Escherichia coli argS (Arginine--tRNA ligase) [P11875]

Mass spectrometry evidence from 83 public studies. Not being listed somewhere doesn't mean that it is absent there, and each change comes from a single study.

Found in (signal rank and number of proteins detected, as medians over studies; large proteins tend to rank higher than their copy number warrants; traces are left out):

- cultured cells (Escherichia coli with Escherichia virus T7) — #220 of 2700 (1 study)
- cultured cells — #340 of 1600 (72 studies, middle half 260 to 440)
- cultured cells (Escherichia coli with Piromyces finnis) — #360 of 1600 (1 study)
- cultured cells (Escherichia coli with Eggerthella lenta) — #360 of 1300 (1 study)
- bdelloplasts (Escherichia coli with Bdellovibrio bacteriovorus) — #270 of 670 (1 study)
- cultured cells (Escherichia coli with Escherichia phage hildybeyeler) — #540 of 2400 (1 study)
- biofilm — #550 of 2100 (2 studies, 520 to 580)
- adhered cells — #430 of 1000 (1 study)
- SNU-C5 cells (Homo sapiens with Escherichia coli) — #4800 of 9100 (1 study)

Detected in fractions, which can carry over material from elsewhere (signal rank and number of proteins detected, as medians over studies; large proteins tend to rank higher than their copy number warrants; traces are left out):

- cultured cells, OOPS interphase — #120 of 1100 (1 study)
- cultured cells, 30S ribosomal particles — #150 of 1000 (1 study)
- culture medium (Escherichia phage lambda with Escherichia coli) — #210 of 1500 (1 study)
- cultured cells, protein aggregates — #300 of 2400 (1 study)
- cultured cells, 20S particles — #220 of 1100 (1 study)
- cultured cells, Tris-soluble fraction — #230 of 830 (1 study)
- cultured cells, insoluble fraction — #490 of 1900 (1 study)
- cultured cells, soluble fraction — #590 of 2100 (1 study)

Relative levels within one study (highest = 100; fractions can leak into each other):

- fractions of cultured cells: Tris-soluble fraction 100

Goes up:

- 90 min outgrowth vs stationary phase (0 min) [Escherichia coli K-12 cells growing in LB]: 1.7x (n=2)
- 0.95 mM glyphosate added at 4 h (acute) vs vehicle control [Escherichia coli K-12 MG1655 cultures in minimal medium]: 1.5x (n=3)
- evolved K4Me2 vs K4e parental strain, during mevalonate production [engineered formatotrophic Escherichia coli K4 strains carrying the mevalonate pathway plasmid]: 1.5x (n=4)
- EPEC-1 TirAA infection (2 h) vs uninfected [human SNU-C5 colorectal cancer cells]: 17x (n=2)

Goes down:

- sdsR deletion vs wild type [Escherichia coli K-12 MG1655 cells grown in Gutnick minimal medium and nitrogen-starved for 24 h]: 1.3x (n=3)

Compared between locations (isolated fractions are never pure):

- Tris/Triton X-100-soluble fraction vs Tris-soluble fraction [Escherichia coli K-12 MG1655 cells grown in LB to early stationary phase]: quantified only in Tris-soluble (n=3)
- outer membrane vesicles vs parent whole bacteria [Escherichia coli cultured cells]: 25x lower (n=3)